Dethiobacter alkaliphilus AHT1T proteome when respiring ferrihydrite versus thiosulfate [1-271 of 542]

Dethiobacter alkaliphilus strain AHT1T, a soda-lake bacterium first described as a sulfur and thiosulfate reducer, was found to also reduce Fe(III). Cells were grown anaerobically on hydrogen with either synthetic ferrihydrite, an insoluble Fe(III) oxide, or soluble thiosulfate as the terminal electron acceptor. Multiheme c-type cytochromes are the candidate carriers of electrons to external iron minerals. Ferrihydrite-grown cells had to be detached from the mineral by sonication and magnetic removal of the iron before harvest.

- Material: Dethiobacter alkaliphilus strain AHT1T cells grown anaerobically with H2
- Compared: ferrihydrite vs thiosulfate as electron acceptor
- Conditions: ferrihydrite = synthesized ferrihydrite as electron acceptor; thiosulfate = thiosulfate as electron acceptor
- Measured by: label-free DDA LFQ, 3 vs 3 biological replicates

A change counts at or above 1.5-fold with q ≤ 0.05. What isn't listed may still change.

Of 1647 proteins tested, 300 were higher and 242 lower in “ferrihydrite” than in “thiosulfate”.

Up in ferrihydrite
- WP_008517287.1 metalloregulator ArsR/SmtB family transcription factor | 160×, q=0.002
- WP_008515868.1 2-ketoisovalerate ferredoxin oxidoreductase subunit alpha | 85×, q=0.002
- WP_008518027.1 FMN-binding protein | 32×, q=5e-05
- WP_008517292.1 stage II sporulation protein P | 28×, q=0.003
- WP_008517860.1 SpoIID/LytB domain-containing protein | 28×, q=0.002
- WP_008515587.1 multiheme cytochrome | 26×, q=0.0008
- WP_008515123.1 Flp pilus assembly protein CpaB | 23×, q=0.009
- WP_008513984.1 anaerobic carbon-monoxide dehydrogenase catalytic subunit | 19×, q=0.003
- WP_008515873.1 2-oxoacid:acceptor oxidoreductase family protein | 17×, q=0.002
- WP_008515590.1 6-bladed beta-propeller | 13×, q=0.003
- WP_008514990.1 SpoIIIAH-like family protein | 13×, q=0.006
- WP_008515799.1 hypothetical protein | 12×, q=0.002
- WP_008514666.1 ParM/StbA family protein | 12×, q=0.004
- WP_083798603.1 alpha-glucan family phosphorylase | 11×, q=0.007
- WP_008515944.1 efflux RND transporter periplasmic adaptor subunit | 11×, q=0.002
- WP_008515578.1 response regulator transcription factor | 10×, q=0.0008
- WP_008518807.1 OsmC family protein | 10×, q=0.04
- WP_008513914.1 PrkA family serine protein kinase | 10×, q=0.003
- WP_008518639.1 DUF4242 domain-containing protein | 9.5×, q=0.002
- WP_040378650.1 cytochrome c3 family protein | 9.4×, q=0.02
- WP_040378888.1 PhoH family protein | 9×, q=0.005
- WP_008515910.1 four-helix bundle copper-binding protein | 9×, q=0.006
- WP_008515308.1 hypothetical protein | 8.7×, q=0.007
- WP_008518809.1 LysM peptidoglycan-binding domain-containing protein | 8.2×, q=0.004
- WP_008517280.1 stage IV sporulation protein A | 8.1×, q=0.004
- WP_008515206.1 M23 family metallopeptidase | 7.5×, q=0.007
- WP_008514171.1 polysaccharide deacetylase family protein | 7.5×, q=0.007
- WP_008515953.1 sugar phosphate isomerase/epimerase | 7.4×, q=0.003
- WP_008518114.1 LysM peptidoglycan-binding domain-containing protein | 7.4×, q=0.002
- WP_008517241.1 ABC transporter ATP-binding protein | 7.3×, q=0.003
- WP_008515577.1 hypothetical protein | 7.3×, q=0.004
- WP_008515121.1 AAA family ATPase | 7.1×, q=0.007
- WP_008517850.1 stage V sporulation protein T | 7×, q=0.003
- WP_050780781.1 C-GCAxxG-C-C family protein | 7×, q=0.006
- WP_008517810.1 hypothetical protein | 6.8×, q=0.005
- WP_008514908.1 D-alanyl-D-alanine carboxypeptidase | 6.6×, q=0.004
- WP_008519243.1 DUF4342 domain-containing protein | 6.6×, q=0.009
- WP_008518419.1 hypothetical protein | 6.3×, q=0.008
- WP_008516962.1 NAD-dependent epimerase/dehydratase family protein | 6.3×, q=0.003
- WP_008516384.1 acyl-CoA dehydrogenase | 6.3×, q=0.002
- WP_008517812.1 dipicolinate synthase subunit DpsA | 6.1×, q=0.004
- WP_008516774.1 leucine-rich repeat domain-containing protein | 6×, q=0.004
- WP_008514805.1 aldehyde ferredoxin oxidoreductase | 5.8×, q=0.009
- WP_008517997.1 hypothetical protein, partial | 5.5×, q=0.002
- WP_008516023.1 UDP-N-acetylglucosamine 1-carboxyvinyltransferase | 5.5×, q=0.004
- WP_008517814.1 dipicolinate synthase subunit B | 5.4×, q=0.003
- WP_008517893.1 iron-containing alcohol dehydrogenase | 5.3×, q=0.002
- WP_008519267.1 TAXI family TRAP transporter solute-binding subunit | 5.3×, q=0.02
- WP_008516185.1 hypothetical protein | 5.1×, q=0.01
- WP_008515396.1 DUF1858 domain-containing protein | 5×, q=0.008
- WP_161598023.1 hydroxymethylglutaryl-CoA lyase | 4.9×, q=0.002
- WP_008515857.1 rubrerythrin family protein | 4.8×, q=0.006
- WP_008515144.1 hypothetical protein | 4.4×, q=0.002
- WP_008519034.1 MTH1187 family thiamine-binding protein | 4.3×, q=0.02
- WP_008516388.1 enoyl-CoA hydratase-related protein | 4.2×, q=0.01
- WP_008518645.1 hypothetical protein | 4.1×, q=0.01
- WP_008514804.1 carboxypeptidase regulatory-like domain-containing protein | 4.1×, q=0.01
- WP_008518111.1 DUF3794 domain-containing protein | 4.1×, q=0.007
- WP_008516874.1 copper ion binding protein | 4.1×, q=0.01
- WP_008517374.1 YkuS family protein | 4×, q=0.02
- WP_008518046.1 peptide-methionine (S)-S-oxide reductase | 4×, q=0.007
- WP_008517224.1 LysM peptidoglycan-binding domain-containing protein | 4×, q=0.01
- WP_008518108.1 sporulation peptidase YabG | 4×, q=0.01
- WP_008514211.1 EVE domain-containing protein | 3.9×, q=0.007
- WP_008517792.1 ABC transporter substrate-binding protein | 3.9×, q=0.02
- WP_008514057.1 glutamine--fructose-6-phosphate transaminase (isomerizing) | 3.9×, q=0.006
- WP_008513916.1 SpoVR family protein | 3.8×, q=0.02
- WP_040378260.1 DUF294 nucleotidyltransferase-like domain-containing protein | 3.8×, q=0.004
- WP_008514559.1 stage II sporulation protein P | 3.8×, q=0.01
- WP_008514127.1 Fe-S cluster assembly scaffold protein NifU | 3.8×, q=0.006
- WP_008514503.1 RNA chaperone Hfq | 3.6×, q=0.009
- WP_008515143.1 3-keto-5-aminohexanoate cleavage protein | 3.6×, q=0.002
- WP_008517134.1 AMP-binding protein | 3.5×, q=0.002
- WP_008514048.1 AmmeMemoRadiSam system protein A | 3.5×, q=0.01
- WP_008515393.1 hypothetical protein | 3.4×, q=0.009
- WP_008514883.1 precorrin-4 C(11)-methyltransferase | 3.4×, q=0.005
- WP_008518886.1 STAS/SEC14 domain-containing protein | 3.4×, q=0.005
- WP_008514115.1 hypothetical protein | 3.4×, q=0.008
- WP_008516037.1 PASTA domain-containing penicillin-binding protein | 3.3×, q=0.005
- WP_040378568.1 nuclear transport factor 2 family protein | 3.3×, q=0.01
- WP_008516522.1 phosphonoacetaldehyde reductase | 3.3×, q=0.005
- WP_008519282.1 protease complex subunit PrcB family protein | 3.2×, q=0.01
- WP_008515862.1 alpha/beta hydrolase | 3.2×, q=0.01
- WP_008519166.1 penicillin acylase family protein | 3.2×, q=0.02
- WP_008514027.1 class I SAM-dependent methyltransferase | 3.2×, q=0.003
- WP_008514724.1 FAD-binding protein | 3.1×, q=0.02
- WP_008514887.1 precorrin-6y C5,15-methyltransferase (decarboxylating) subunit CbiE | 3.1×, q=0.007
- WP_243441155.1 methylmalonyl-CoA epimerase | 3.1×, q=0.004
- WP_008514873.1 precorrin-8X methylmutase | 3.1×, q=0.006
- WP_008517817.1 aspartate kinase | 3.1×, q=0.01
- WP_008516863.1 acetate--CoA ligase | 3.1×, q=0.04
- WP_040379185.1 Glu/Leu/Phe/Val dehydrogenase | 3.1×, q=0.004
- WP_008516046.1 TlpA family protein disulfide reductase | 3.1×, q=0.01
- WP_008514879.1 precorrin-3B C(17)-methyltransferase | 3×, q=0.03
- WP_008518503.1 pyruvate flavodoxin/ferredoxin oxidoreductase domain protein | 3×, q=0.002
- WP_243441135.1 precorrin-6A reductase | 3×, q=0.003
- WP_008519043.1 OsmC family protein | 3×, q=0.04
- WP_008518505.1 FAD-dependent oxidoreductase | 3×, q=0.004
- WP_008513894.1 serine hydrolase | 2.9×, q=0.01
- WP_008517898.1 HesA/MoeB/ThiF family protein | 2.9×, q=0.009
- WP_008517397.1 M23 family metallopeptidase | 2.9×, q=0.008
- WP_008515221.1 acyl-CoA dehydrogenase family protein | 2.9×, q=0.004

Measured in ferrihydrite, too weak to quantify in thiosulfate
- WP_008516546.1 type II toxin-antitoxin system Phd/YefM family antitoxin | 3/3 replicates
- WP_008514081.1 hypothetical protein | 3/3 replicates
- WP_008515183.1 hypothetical protein | 3/3 replicates
- WP_008516392.1 AMP-binding protein | 3/3 replicates
- WP_008516098.1 phosphate/phosphite/phosphonate ABC transporter substrate-binding protein | 3/3 replicates
- WP_008516409.1 hypothetical protein | 3/3 replicates
- WP_008514065.1 hypothetical protein | 3/3 replicates
- WP_008515592.1 tetratricopeptide repeat protein | 3/3 replicates
- WP_008518457.1 YbjQ family protein | 3/3 replicates
- WP_008514750.1 hypothetical protein | 3/3 replicates
- WP_008516609.1 M23 family metallopeptidase | 3/3 replicates
- WP_008516181.1 hypothetical protein | 3/3 replicates
- WP_008517483.1 FMN-binding protein | 3/3 replicates
- WP_008515113.1 VWA domain-containing protein | 3/3 replicates
- WP_008516440.1 leucine-rich repeat protein | 3/3 replicates
- WP_008515333.1 stage II sporulation protein P | 3/3 replicates
- WP_008515802.1 asparagine synthase B | 3/3 replicates
- WP_008515533.1 GerMN domain-containing protein | 3/3 replicates
- WP_008516721.1 hypothetical protein | 3/3 replicates
- WP_008517808.1 YlmC/YmxH family sporulation protein | 3/3 replicates
- WP_008514066.1 hypothetical protein | 3/3 replicates
- WP_008519164.1 type II toxin-antitoxin system RelE/ParE family toxin | 3/3 replicates
- WP_008517181.1 YhcN/YlaJ family sporulation lipoprotein | 3/3 replicates
- WP_040379245.1 glycine cleavage system protein GcvH | 3/3 replicates
- WP_008513722.1 hypothetical protein | 3/3 replicates
- WP_008518618.1 catalase | 3/3 replicates
- WP_008517709.1 peptide-binding protein | 3/3 replicates
- WP_008517799.1 polysaccharide deacetylase family protein | 3/3 replicates
- WP_008513794.1 DUF3787 domain-containing protein | 3/3 replicates
- WP_161598034.1 L-threonine 3-dehydrogenase | 3/3 replicates
- WP_040379024.1 D-alanyl-D-alanine carboxypeptidase | 3/3 replicates
- WP_040378358.1 YedE family putative selenium transporter | 3/3 replicates
- WP_008515871.1 4Fe-4S binding protein | 3/3 replicates
- WP_008514546.1 coenzyme A transferase | 3/3 replicates
- WP_008515965.1 ABC transporter ATP-binding protein | 3/3 replicates
- WP_008515296.1 sporulation protein YqfC | 3/3 replicates
- WP_008518118.1 L,D-transpeptidase family protein | 3/3 replicates
- WP_008513900.1 YheC/YheD family protein | 3/3 replicates
- WP_008514958.1 SpoIVB peptidase | 3/3 replicates
- WP_008515149.1 hypothetical protein | 3/3 replicates
- WP_008519046.1 HD-GYP domain-containing protein | 3/3 replicates
- WP_008518715.1 DUF2284 domain-containing protein | 3/3 replicates
- WP_008513774.1 FAD-dependent oxidoreductase | 3/3 replicates
- WP_008515789.1 family 16 glycosylhydrolase | 3/3 replicates

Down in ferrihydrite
- WP_008515305.1 30S ribosomal protein S21 | 84×, q=0.002
- WP_008518345.1 50S ribosomal protein L35 | 39×, q=0.01
- WP_008517201.1 extracellular solute-binding protein | 23×, q=0.007
- WP_143753356.1 tryptophan synthase subunit beta | 17×, q=0.002
- WP_008517533.1 hypothetical protein | 16×, q=0.0009
- WP_008519009.1 Flp pilus assembly protein CpaB | 14×, q=0.0009
- WP_008514412.1 tryptophan synthase subunit alpha | 13×, q=0.002
- WP_008516982.1 50S ribosomal protein L28 | 12×, q=0.002
- WP_008516341.1 30S ribosomal protein S12 | 12×, q=0.009
- WP_008516015.1 ABC transporter substrate-binding protein | 11×, q=0.002
- WP_008513789.1 DUF4198 domain-containing protein | 10×, q=0.002
- WP_008516607.1 50S ribosomal protein L31 | 9.8×, q=0.007
- WP_008517729.1 type I DNA topoisomerase | 9.6×, q=0.003
- WP_008517496.1 YtxH domain-containing protein | 9.1×, q=0.0008
- WP_008519005.1 CpaF family protein | 8.4×, q=0.002
- WP_008514691.1 HAMP domain-containing histidine kinase | 8.1×, q=0.003
- WP_008516330.1 50S ribosomal protein L4 | 8×, q=0.002
- WP_008516558.1 hypothetical protein | 7.6×, q=0.001
- WP_008518198.1 hypothetical protein | 7.6×, q=0.003
- WP_008516325.1 50S ribosomal protein L2 | 7.3×, q=0.008
- WP_008516267.1 30S ribosomal protein S9 | 7.2×, q=0.02
- WP_008514033.1 zinc-ribbon domain containing protein | 6.7×, q=0.01
- WP_008516356.1 50S ribosomal protein L33 | 6.7×, q=0.02
- WP_008514747.1 TAXI family TRAP transporter solute-binding subunit | 6.7×, q=0.002
- WP_008516499.1 CpsD/CapB family tyrosine-protein kinase | 6.4×, q=0.008
- WP_008517512.1 cell division ATP-binding protein FtsE | 6.3×, q=0.008
- WP_008519045.1 desulfoferrodoxin FeS4 iron-binding domain-containing protein | 6.1×, q=0.01
- WP_008516309.1 50S ribosomal protein L24 | 5.9×, q=0.03
- WP_008516455.1 hypothetical protein | 5.7×, q=0.001
- WP_008518449.1 hypothetical protein | 5.6×, q=0.002
- WP_008516277.1 30S ribosomal protein S4 | 5.5×, q=0.01
- WP_008517460.1 ABC transporter ATP-binding protein | 5.2×, q=0.002
- WP_008514645.1 DUF5667 domain-containing protein | 4.7×, q=0.02
- WP_008516299.1 50S ribosomal protein L6 | 4.6×, q=0.009
- WP_008516280.1 30S ribosomal protein S13 | 4.5×, q=0.003
- WP_008514664.1 NADH dehydrogenase | 4.5×, q=0.004
- WP_008516339.1 30S ribosomal protein S7 | 4.5×, q=0.02
- WP_008516297.1 50S ribosomal protein L18 | 4.4×, q=0.04
- WP_161598022.1 glutamyl-tRNA reductase | 4.3×, q=0.007
- WP_040379161.1 acyl-CoA dehydratase activase-related protein | 4.3×, q=0.002
- WP_008513781.1 type II toxin-antitoxin system Phd/YefM family antitoxin | 4.3×, q=0.009
- WP_008514860.1 hypothetical protein | 4.2×, q=0.003
- WP_040378514.1 50S ribosomal protein L27 | 4.2×, q=0.007
- WP_008515811.1 cobalamin-dependent protein | 4.1×, q=0.007
- WP_008517387.1 30S ribosomal protein S18 | 4×, q=0.03
- WP_008516318.1 30S ribosomal protein S3 | 3.9×, q=0.03
- WP_008513910.1 DUF1540 domain-containing protein | 3.9×, q=0.003
- WP_008518246.1 flagellar motor switch protein FliG | 3.8×, q=0.01
- WP_008515503.1 monovalent cation/H(+) antiporter subunit G | 3.8×, q=0.003
- WP_008514111.1 class I SAM-dependent RNA methyltransferase | 3.7×, q=0.006
- WP_008515516.1 RnfABCDGE type electron transport complex subunit D | 3.6×, q=0.02
- WP_008517004.1 acyl carrier protein | 3.6×, q=0.004
- WP_008516228.1 putative heme d1 biosynthesis radical SAM protein NirJ1 | 3.5×, q=0.03
- WP_243441125.1 thioether cross-link-forming SCIFF peptide maturase | 3.4×, q=0.007
- WP_008515567.1 diguanylate cyclase | 3.3×, q=0.02
- WP_008514231.1 methyl-accepting chemotaxis protein | 3.3×, q=0.003
- WP_008517703.1 proline/glycine betaine ABC transporter permease | 3.3×, q=0.002
- WP_161598020.1 HD-GYP domain-containing protein | 3.3×, q=0.02
- WP_008517390.1 50S ribosomal protein L9 | 3.3×, q=0.02
- WP_008518609.1 Dabb family protein | 3.3×, q=0.003
- WP_008515447.1 | 3.2×, q=0.003
- WP_008518280.1 flagellin | 3.2×, q=0.008
- WP_008518188.1 flagellar motor switch protein FliN | 3.2×, q=0.007
- WP_008516456.1 hypothetical protein | 3.2×, q=0.002
- WP_008517986.1 zinc ABC transporter substrate-binding protein | 3.1×, q=0.009
- WP_008516791.1 hypothetical protein | 3.1×, q=0.008
- WP_008517020.1 chromosome segregation protein SMC | 3.1×, q=0.006
- WP_008516221.1 AsnC family transcriptional regulator | 3.1×, q=0.002
- WP_008519170.1 NADP-dependent malic enzyme | 3×, q=0.002
- WP_008516327.1 50S ribosomal protein L23 | 3×, q=0.03
- WP_008515321.1 molecular chaperone DnaJ | 3×, q=0.007
- WP_008516685.1 amino acid ABC transporter permease | 3×, q=0.008
- WP_040378481.1 C-GCAxxG-C-C family protein | 3×, q=0.05
- WP_008516649.1 ABC transporter ATP-binding protein | 3×, q=0.008
- WP_008517199.1 ABC transporter ATP-binding protein | 2.9×, q=0.02
- WP_008513707.1 2-oxoacid:acceptor oxidoreductase family protein | 2.9×, q=0.002
- WP_008513970.1 efflux RND transporter permease subunit | 2.9×, q=0.004
- WP_008515642.1 Abi family protein | 2.9×, q=0.03
- WP_164473698.1 translation initiation factor IF-3 | 2.9×, q=0.04
- WP_008516508.1 LCP family protein | 2.8×, q=0.02
- WP_040379119.1 PilZ domain-containing protein | 2.8×, q=0.007
- WP_008518901.1 DNA translocase FtsK | 2.8×, q=0.02
- WP_008516108.1 single-stranded-DNA-specific exonuclease RecJ | 2.8×, q=0.004
- WP_008515510.1 RnfABCDGE type electron transport complex subunit B | 2.8×, q=0.02
- WP_008518126.1 4-(cytidine 5-diphospho)-2-C-methyl-D-erythritol kinase | 2.7×, q=0.007
- WP_008514933.1 site-specific tyrosine recombinase XerD | 2.7×, q=0.01
- WP_008518258.1 flagellar protein FlaG | 2.7×, q=0.02
- WP_008516320.1 50S ribosomal protein L22 | 2.7×, q=0.03
- WP_008516220.1 Lrp/AsnC family transcriptional regulator | 2.7×, q=0.005
- WP_008517917.1 biotin--[acetyl-CoA-carboxylase] ligase | 2.6×, q=0.04
- WP_008518200.1 RNA polymerase sigma factor FliA | 2.6×, q=0.01
- WP_008516005.1 transcriptional regulator NrdR | 2.6×, q=0.04
- WP_008515227.1 KamA family radical SAM protein | 2.6×, q=0.01
- WP_008516484.1 hypothetical protein | 2.5×, q=0.009
- WP_040379089.1 phosphoenolpyruvate carboxykinase (ATP) | 2.5×, q=0.008
- WP_008515506.1 Na+/H+ antiporter subunit E | 2.5×, q=0.04
- WP_008516764.1 Asp23/Gls24 family envelope stress response protein | 2.5×, q=0.02
- WP_008518189.1 flagellar motor switch protein FliM | 2.5×, q=0.009
- WP_008518332.1 cell division protein ZapA | 2.5×, q=0.03
- WP_008519156.1 phosphomethylpyrimidine synthase ThiC | 2.5×, q=0.007
- WP_008516272.1 energy-coupling factor transporter ATPase | 2.5×, q=0.01

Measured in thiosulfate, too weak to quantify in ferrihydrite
- WP_008516305.1 type Z 30S ribosomal protein S14 | 3/3 replicates
- WP_008517097.1 aspartate 1-decarboxylase | 3/3 replicates
- WP_040379291.1 pilus assembly protein | 3/3 replicates
- WP_008519002.1 type II secretion system F family protein | 3/3 replicates
- WP_008514357.1 RecQ family ATP-dependent DNA helicase | 3/3 replicates
- WP_008516283.1 50S ribosomal protein L36 | 3/3 replicates
- WP_008516923.1 zinc ribbon domain-containing protein | 3/3 replicates
- WP_008519004.1 type II secretion system F family protein | 3/3 replicates
- WP_008518229.1 MotA/TolQ/ExbB proton channel family protein | 3/3 replicates
- WP_008516500.1 Wzz/FepE/Etk N-terminal domain-containing protein | 3/3 replicates
- WP_008519096.1 type II toxin-antitoxin system Phd/YefM family antitoxin | 3/3 replicates
- WP_008519317.1 carbon monoxide dehydrogenase corrinoid/iron-sulfur protein gamma subunit | 3/3 replicates
- WP_008517169.1 DUF4236 domain-containing protein | 3/3 replicates
- WP_008515653.1 VWA domain-containing protein | 3/3 replicates
- WP_008517600.1 amino acid ABC transporter ATP-binding protein | 3/3 replicates
- WP_008518162.1 aminotransferase class I/II-fold pyridoxal phosphate-dependent enzyme | 3/3 replicates
- WP_008513785.1 ferrous iron transporter B | 3/3 replicates
- WP_008514925.1 anti-sigma F factor | 3/3 replicates
- WP_008514326.1 hypothetical protein | 3/3 replicates
- WP_008513709.1 4Fe-4S binding protein | 3/3 replicates
- WP_008517102.1 flotillin-like FloA family protein | 3/3 replicates
- WP_008517648.1 helix-turn-helix domain-containing protein | 3/3 replicates
- WP_008514318.1 hypothetical protein | 3/3 replicates
- WP_008515739.1 DNA-binding protein WhiA | 3/3 replicates

Cells grown on ferrihydrite carry more of a multiheme cytochrome and a cytochrome c3 family protein, fitting electron transfer to an extracellular mineral, as well as several sporulation proteins (SpoIIP, SpoIID/LytB, SpoIIIAH-like, SpoIVA). Many ribosomal proteins and both tryptophan synthase subunits are lower. Flp pilus assembly proteins of the CpaB type change in both directions, so the change in pili is not uniform, while a type II secretion system protein is lower.